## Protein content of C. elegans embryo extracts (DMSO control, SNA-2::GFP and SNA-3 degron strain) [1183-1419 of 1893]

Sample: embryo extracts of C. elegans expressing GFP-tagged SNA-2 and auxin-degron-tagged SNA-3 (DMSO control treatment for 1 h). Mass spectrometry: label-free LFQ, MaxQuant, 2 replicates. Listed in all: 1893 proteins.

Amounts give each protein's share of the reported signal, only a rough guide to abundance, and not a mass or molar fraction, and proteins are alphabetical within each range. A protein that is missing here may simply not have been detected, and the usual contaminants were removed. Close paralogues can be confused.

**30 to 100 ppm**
Abhydrolase domain-containing protein lid-1 (lid-1) [O02218]; PX domain-containing protein (snx-1) [Q9GYJ9].

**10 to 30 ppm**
P-type domain-containing protein (aagr-2) [Q21750]; Saccharopine dehydrogenase (aass-1) [U4PFH6]; SH3 domain-containing protein (abi-1) [Q10929]; adenosine deaminase (adah-1) [H2KYI5]; Alpha-1,3/1,6-mannosyltransferase ALG2 (algn-2) [Q19265]; Multifunctional fusion protein (alh-6) [G5EC31]; Alpha-mannosidase (aman-1) [Q20829]; Anillin-like protein 1 (ani-1) [Q9XTT4]; AP-2 complex subunit alpha (apa-2) [Q22601]; RBR-type E3 ubiquitin transferase (ari-1.2) [O01964]; Beta-arrestin arr-1 (arr-1) [P51485]; Probable actin-related protein 2/3 complex subunit 3 (arx-5) [Q9XWV3]; ATP synthase F(0) complex subunit B1, mitochondrial (asb-1) [Q20053]; Probable histone chaperone asf-1-like protein (asfl-1) [Q17603]; TUG ubiquitin-like domain-containing protein (asps-1) [Q17425]; Autophagy-related protein 3 (atg-3) [Q9N369]; Autophagy-related protein 5 (atg-5) [Q3V5I7]; GB1/RHD3-type G domain-containing protein (atln-1) [Q9BMU4]; Oligomycin sensitivity conferral protein (atp-3) [Q7JNG1]; S-methyl-5'-thioadenosine phosphorylase (B0228.7) [Q09438]; Probable protein phosphatase methylesterase 1 (B0464.9) [Q9BIB3]; Barrier-to-autointegration factor 1 (baf-1) [Q03565]; Pre-mRNA-splicing factor SPF27 (bcas-2) [Q22417]; RRM domain-containing protein (C02B10.4) [O44444]; Probable histone deacetylase complex subunit SAP18 (C16C10.4) [Q09250]; BSD domain-containing protein (C16C2.4) [A0A2K5ATM8]; PCI domain-containing protein 2 homolog (C27F2.10) [Q95QU0]; NADP-dependent oxidoreductase domain-containing protein (C35D10.6) [Q18483]; Acyl-coenzyme A thioesterase 8 (C37H5.13) [Q95Q68]; 60S ribosome subunit biogenesis protein NIP7 homolog (C43E11.9) [P91154].
Adenylyl cyclase-associated protein (cas-2) [O02096]; SH3 domain-containing protein (cdap-2) [Q6A573]; Cell division control protein 42 homolog (cdc-42) [Q05062]; Ras-related protein ced-10 (ced-10/rac-2) [Q03206]; Cell death abnormality protein 2 (ced-2) [Q9NHC3]; SGS domain-containing protein (CELE_D1054.3) [Q18949]; Nascent polypeptide-associated complex subunit alpha-like UBA domain-containing protein (CELE_F13G3.10) [G5ECC1]; MPN domain-containing protein (CELE_F25H2.4) [Q93568]; Sugar phosphate phosphatase (CELE_F31D4.2) [O45417]; 15-oxoprostaglandin 13-reductase (CELE_F39B2.3) [O45496]; 26S proteasome non-ATPase regulatory subunit 10 (CELE_F40G9.17) [C0Z1Y9]; ANK_REP_REGION domain-containing protein (CELE_F45F2.10) [Q22974]; F-box associated domain-containing protein (CELE_F48A11.4) [O17369]; Interferon-related developmental regulator N-terminal domain-containing protein (CELE_F58B3.6) [Q20965]; AB hydrolase-1 domain-containing protein (CELE_K01A2.5) [Q9TZ58]; NADP-dependent oxidoreductase domain-containing protein (CELE_K07C5.2) [Q21274]; Elongation factor-like 1 (CELE_K10C3.5) [O17944]; MIR domain-containing protein (CELE_R12E2.13) [O61793]; Cytochrome b-c1 complex subunit 7 (CELE_T02H6.11) [Q9N5E4]; tRNA/rRNA methyltransferase SpoU type domain-containing protein (CELE_T14B4.1) [Q22484]; Hypoxia up-regulated protein 1 (CELE_T14G8.3) [Q22515]; EKC/KEOPS complex subunit TPRKB (CELE_W03F8.4) [O44566]; Sigma non-opioid intracellular receptor 1 (CELE_W08F4.3) [O02109]; Elongator complex protein 5 (CELE_W09B6.4) [A0A486WV58]; Osteoclast-stimulating factor 1 (CELE_Y106G6H.14) [Q9U2Z5]; Dynein regulatory complex subunit 4 (CELE_Y18D10A.11) [Q9XW20]; N-alpha-acetyltransferase 40 (CELE_Y38A10A.7) [Q95X11]; PDZ GRASP-type domain-containing protein (CELE_Y42H9AR.1) [Q9N3Y1]; Golgi phosphoprotein 3 homolog sauron (CELE_Y47G6A.18) [Q9N3S8]; DeHydrogenases, Short chain (CELE_Y47G6A.22) [Q8MXS8].
ADF-H domain-containing protein (CELE_Y50D7A.10) [Q8IAA5]; Uncharacterized protein (CELE_Y53C10A.6) [A5HWA4]; Coiled-coil domain-containing protein 25 (CELE_Y54G11A.2) [Q9XW03]; Aminotran_5 domain-containing protein (CELE_Y71H2B.5) [Q9N4F1]; Coiled-coil domain-containing protein (CELE_Y73E7A.1) [Q9GUM1]; Nuclear export mediator factor NEMF (CELE_Y82E9BR.18) [Q9BKR5]; Transmembrane 9 superfamily member (CELE_ZK858.6) [B3WFW5]; Chromodomain-helicase-DNA-binding protein 3 homolog (chd-3) [Q22516]; Chimerin 2 (chin-1) [Q965N4]; Serine/threonine-protein kinase chk-1 (chk-1) [Q9N3Z3]; Protein clarinet (cla-1) [W6RTA4]; C-type lectin domain-containing protein (clec-196) [Q9XVT9]; Protein CLASP-2 (cls-2) [P32744]; Cap-specific mRNA (nucleoside-2'-O-)-methyltransferase 1 (cmtr-1) [Q9NAA5]; Cleavage and polyadenylation specificity factor subunit 3 (cpsf-3) [Q95PY8]; Beta-catenin-like protein 1 N-terminal domain-containing protein (ctnb-1) [P91401]; RNA polymerase-associated protein CTR9 (ctr-9) [Q03560]; Cullin-2 (cul-2) [Q17390]; CWF19-like protein 1 homolog (cwf-19L1) [O16216]; Ubiquitin carboxyl-terminal hydrolase cyk-3 (cyk-3) [Q8WT44]; Peptidyl-prolyl cis-trans isomerase 8 (cyn-8) [P52016]; Transcription factor dcp-66 (dcp-66) [G5ED89]; Retinol dehydrogenase 12-like (dhs-1) [P91013]; (3R)-3-hydroxyacyl-CoA dehydrogenase (dhs-11) [A0A163UT65]; SCP2 domain-containing protein (dhs-28) [Q21481]; Charged multivesicular body protein 1b (did-2) [Q9TXI3]; J domain-containing protein (dnj-29) [Q9U1V9]; 2-(3-amino-3-carboxypropyl)histidine synthase subunit 1 (dph-1) [P49958]; Dystrophin-1 (dys-1) [Q9TW65]; MTOR-associated protein MEAK7 (eak-7) [Q21342].
Translation initiation factor eIF2B subunit beta (eif-2bbeta) [Q9XWD5]; NADPH--cytochrome P450 reductase (emb-8) [Q09590]; ER membrane protein complex subunit 1 (emc-1) [H2L0C0]; Enhancer of rudimentary homolog (erh-1) [Q22640]; Uncharacterized protein F08B12.4 (F08B12.4) [Q19191]; Translation machinery-associated protein 7 homolog (F49C12.11) [Q20588]; Probable phosphomannomutase (F52B11.2) [Q9XUE6]; Fatty-acid and retinol-binding protein 1 (far-6) [Q9XUB7]; GST N-terminal domain-containing protein (faxc-1) [Q9NA74]; F-box C protein (fbxc-52) [O61206]; RNA polymerase II subunit A C-terminal domain phosphatase (fcp-1) [Q95QG8]; NADPH-dependent diflavin oxidoreductase 1 (fre-1) [M1ZMI3]; glutamine--fructose-6-phosphate transaminase (isomerizing) (gfat-2) [Q19699]; Probable geranylgeranyl transferase type-2 subunit beta (ggtb-1) [P41992]; Guanine nucleotide-binding protein subunit beta-1 (gpb-1) [P17343]; Transcription initiation factor IIF subunit alpha (gtf-2f1) [Q17558]; 3-hydroxyisobutyryl-CoA hydrolase, mitochondrial (hach-1) [Q19278]; 2-hydroxyacyl-CoA lyase (hacl-1) [Q17474]; HoloCentric chromosome binding Protein (hcp-2) [Q22257]; Hepatocyte growth factor-regulated tyrosine kinase substrate (hgrs-1) [Q17796]; Kinetochore protein Nuf2 homolog (him-10) [Q21952]; Huntington interacting protein related 1 (hipr-1) [Q02328]; Protein kinase domain-containing protein (hpo-11) [G5ED17]; Hypoxanthine phosphoribosyltransferase (hprt-1) [Q9NF11]; Histidine kinase/HSP90-like ATPase domain-containing protein (hsp-75) [Q2L6Y6]; Isocitrate dehydrogenase (idh-2) [O17643]; Ig-like domain-containing protein (igcm-3) [A7LPD6]; L-type lectin-like domain-containing protein (ile-2) [Q22170]; Cytochrome b-c1 complex subunit Rieske, mitochondrial (isp-1) [O44512]; Isovaleryl-CoA dehydrogenase, mitochondrial (ivd-1) [G5EEH6].
Kinesin light chain (klc-2) [P46822]; Kinesin-like protein klp-19 (klp-19) [O45935]; Fatty acid-binding protein homolog 5 (lbp-5) [O01814]; Lipid droplet localized protein (ldp-1) [Q9GZE9]; Rho-associated protein kinase let-502 (let-502) [P92199]; Lon protease homolog, mitochondrial (lonp-1) [O44952]; HTH OST-type domain-containing protein (lotr-1) [A5Z2T6]; LiPocalin-Related protein (lpr-5) [Q23163]; U6 snRNA-associated Sm-like protein LSm1 (lsm-1) [Q20229]; Lysozyme-like protein 1 (lys-1) [O62415]; ATPase inhibitor mai-2, mitochondrial (mai-2) [O44441]; Histone-lysine N-methyltransferase met-2 (met-2) [P34544]; Myosin regulatory light chain 2 (mlc-2/mlc-1) [P19626]; Serine/threonine-protein kinase mrck-1 (mrck-1) [O01583]; Multidrug resistance-associated protein 1 (mrp-4) [G5EFP3]; DNA mismatch repair protein (msh-6) [Q9N3T8]; Phosphatidylinositol-3,5-bisphosphate 3-phosphatase MTMR6 (mtm-6) [G5ED68]; Troponin T (mup-2) [Q27371]; Multivesicular body subunit 12A (mvb-12) [Q17687]; Nuclear cap-binding protein subunit 2 (ncbp-2) [Q93594]; Neuronal calcium sensor 2 (ncs-2) [P36609]; Nitrilase and fragile histidine triad fusion protein NitFhit (nft-1) [O76463]; Kynurenine--oxoglutarate transaminase (nkat-3) [Q8MP09]; Nucleolar GTP-binding protein 1 (nog-1) [O44411]; Nucleoporin Nup54 alpha-helical domain-containing protein (npp-1) [Q9U3B9]; Nucleoporin SEH1 (npp-18) [O45933]; RanBP2-type domain-containing protein (npp-7) [P91457]; Dolichyl-diphosphooligosaccharide--protein glycosyltransferase 48 kDa subunit (ostb-1) [P45971]; Protein pad-1 (pad-1) [Q9XW10]; RNA polymerase II-associated factor 1 homolog (pafo-1) [P90783].
Poly(A) polymerase (pap-1) [Q9U2P3]; Putative pyridoxal kinase (pdxk-1) [O01824]; PERMeable eggshell (perm-4) [O44144]; Profilin-2 (pfn-2) [Q20025]; Mitochondrial prohibitin complex protein 1 (phb-1) [Q9BKU4]; PHD finger-like domain-containing protein 5A (phf-5) [G5EBY6]; Histidine acid phosphatase (pho-14) [O17373]; Prolyl 4-hydroxylase subunit alpha-2 (phy-2) [Q20065]; Maternal embryonic leucine zipper kinase (pig-1) [U4PR86]; DNA polymerase (pole-1) [O62218]; Probable DNA polymerase epsilon subunit 2 (pole-2) [Q19196]; Serine/threonine-protein phosphatase 4 catalytic subunit 2 (pph-4.2) [Q9XTT8]; Serine/threonine-protein phosphatase 6 catalytic subunit (pph-6) [Q09496]; Bifunctional 3'-phosphoadenosine 5'-phosphosulfate synthase pps-1 (pps-1) [A0A061AE05]; Polyglutamine-repeat protein pqn-41 (pqn-41) [C7IVR4]; Piwi-like protein (prg-1) [P90786]; Protein arginine N-methyltransferase 5 (prmt-5) [P46580]; Pre-mRNA processing factor 4 (PRP4)-like domain-containing protein (prp-4) [Q93339]; Probable DNA replication complex GINS protein PSF2 (psf-2) [O62193]; DNA replication complex GINS protein PSF3 (psf-3) [Q9BL54]; Proteasome activator complex subunit 3 (psme-3) [Q95PZ7]; WD_REPEATS_REGION domain-containing protein (pwp-1) [Q9NAQ2]; Dihydropteridine reductase (qdpr-1) [Q9XVJ3]; R151.8A protein (R151.8A) [G5EG26]; Putative ATP synthase subunit f, mitochondrial (R53.4) [Q22021]; Putative tRNA (cytidine(32)/guanosine(34)-2'-O)-methyltransferase (R74.7) [Q22031]; Ras-related protein Rab-10 (rab-10) [Q94148]; RNA-binding protein 42 (rbm-42) [Q9N394]; Mediator of RNA polymerase II transcription subunit 14 (rgr-1) [Q03570]; Probable rho GDP-dissociation inhibitor (rhi-1) [Q20496].
Poly(U)-binding-splicing factor rnp-6 (rnp-6) [Q9N3S4]; Putative RNA polymerase II subunit B1 CTD phosphatase rpap-2 (rpap-2) [P30641]; DNA-directed RNA polymerases I, II, and III subunit RPABC5 (rpb-10) [Q9GR61]; RNA polymerase Rpb4/RPC9 core domain-containing protein (rpb-4) [O02092]; DNA-directed RNA polymerases I, II, and III subunit RPABC1 (rpb-5) [Q9N5K2]; DNA-directed RNA polymerase II subunit rpb-9 (rpb-9) [Q965S0]; Serine/threonine-protein phosphatase 2A regulatory subunit rsa-1 (rsa-1) [O02217]; Regulator of spindle assembly protein 2 (rsa-2) [G5EFV3]; Probable splicing factor, arginine/serine-rich 4 (rsp-4) [Q09511]; Probable splicing factor, arginine/serine-rich 7 (rsp-7) [O01159]; RNA polymerase-associated protein RTF1 homolog (rtfo-1) [G5EBY0]; Splicing factor 3B subunit 4 (sap-49) [Q09442]; Succinate dehydrogenase [ubiquinone] flavoprotein subunit, mitochondrial (sdha-1) [Q09508]; Zinc finger protein 830 (sel-13) [Q22139]; Helicase SKI2W (skih-2) [Q19103]; MIF4G domain-containing protein (smg-3) [C2BR97]; Smu-2 suppressor of mec-8 and unc-52 protein (smu-2) [Q9N4U5]; Small Nuclear RNA (snRNA) Associated protein (sna-1) [O45149]; Signal peptidase complex subunit 3 (spcs-3) [P34525]; SXP/RAL-2 family protein Ani s 5-like cation-binding domain-containing protein (srlf-31) [Q23614]; Signal transducing adapter molecule 1 (stam-1) [O01498]; Suppressor of forked domain-containing protein (suf-1) [Q19866]; WD_REPEATS_REGION domain-containing protein (swan-1) [Q93758]; WD_REPEATS_REGION domain-containing protein (swd-2.2) [Q18403]; HMG box domain-containing protein (swsn-3) [Q9BL39]; Uncharacterized protein T05H10.4 (T05H10.4) [Q09348]; Uncharacterized protein T27F2.1 (T27F2.1) [Q22836]; mRNA cap guanine-N(7) methyltransferase (tag-72) [Q9XVS1]; TASPase homolog (tasp-1) [G5EF83]; Trimethylguanosine synthase (tgs-1) [Q94013].
WD_REPEATS_REGION domain-containing protein (thoc-3) [P91867]; Protein timeless homolog (tim-1) [G5EDN3]; Mitochondrial import inner membrane translocase subunit tim-13 (tin-13) [O45319]; DNA topoisomerase 2 top-2 (top-2) [Q23670]; Tetratricopeptide repeat-containing protein trd-1 (trd-1) [P41842]; Elongation factor Ts, mitochondrial (tsfm-1) [Q20819]; Tubulin polyglutamylase ttll-5 (ttll-5) [E9P886]; Transthyretin-like family protein (ttr-41) [Q86NH9]; Transthyretin-like family protein (ttr-51) [O62289]; Septin-type G domain-containing protein (unc-61) [Q8I4C9]; Ubiquitin carboxyl-terminal hydrolase 39 (usp-39) [O44787]; tRNA endonuclease vms-1 (vms-1) [P34511]; Argonaute protein wago-4 (wago-4) [O62275]; U1-type domain-containing protein (wbp-4) [Q9XUY1]; Ribosome biogenesis protein WDR12 homolog (wdr-12) [P91343]; WaRThog (Hedgehog-like family) (wrt-10) [Q09635]; Exportin-T (xpo-3) [W6RQY2]; 5'-3' exoribonuclease 2 homolog (xrn-2) [Q9U299]; Density-regulated protein homolog (Y47D3A.21) [Q9NAH4]; Putative H/ACA ribonucleoprotein complex subunit 2-like protein (Y48A6B.3) [Q9XXD4]; E3 ubiquitin-protein ligase listerin (Y54E10A.11) [Q65XX2]; DZF domain-containing protein (zfr-1) [E9RKC7]; Uncharacterized protein ZK1073.1 (ZK1073.1) [O02485]; Uncharacterized protein ZK688.5 (ZK688.5) [P34675]; BED-type domain-containing protein (znf-207) [Q9U3S8].